PP_1717 – Uncharacterized protein, Pseudomonas putida

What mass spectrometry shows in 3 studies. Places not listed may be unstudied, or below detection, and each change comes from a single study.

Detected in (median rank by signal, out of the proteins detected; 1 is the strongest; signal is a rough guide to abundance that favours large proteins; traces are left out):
- cultured cells	#1600 of 2900 (2 studies, 1400 to 1900)

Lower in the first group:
- 24 h vs 8 h in deepwell plates [Pseudomonas putida KT2440 engineered strain 2595]: quantified only in deepwell 8 h (n=3)
- 48 h vs 8 h in deepwell plates [Pseudomonas putida KT2440 engineered strain 2595]: 2.4× (n=3)
- 48 h vs 8 h in tubes [Pseudomonas putida KT2440 engineered strain 2595]: quantified only in tube 8 h (n=3)